# Rattus norvegicus Neutrophil cytosolic factor 1 (Ncf1)

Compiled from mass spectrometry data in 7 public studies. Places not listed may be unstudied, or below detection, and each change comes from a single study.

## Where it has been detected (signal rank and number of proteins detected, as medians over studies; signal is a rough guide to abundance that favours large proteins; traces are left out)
- NR8383 cells: no. 1200 of 6000 (1 study)
- biotube graft: no. 970 of 1600 (1 study)
- cardiomyocytes: no. 3700 of 5500 (1 study)

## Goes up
- NHE6 knockout vs wild type, in hippocampus of young (1.5-month-old) male rats: 3.6× (n=7)
- NHE6 knockout vs wild type, in hippocampus of 8.5-month-old male rats: 2.5× (n=7)
- 3 h after oleic acid vs before treatment, in lung tissue of rats: 2.3× (n=3)
- 6 h after oleic acid vs before treatment, in lung tissue of rats: 1.9× (n=3)

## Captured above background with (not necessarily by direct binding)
- AKAP2 immunoprecipitation vs control IgG, in anti-AKAP2 immunoprecipitations from primary rat cardiac fibroblasts: quantified only in AKAP2 IP (n=3)

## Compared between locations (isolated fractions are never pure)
- defect callus with scaffold vs contralateral bone, diabetic rats, 21 days, in femoral bone tissue of rats: 1.7× lower (n=4)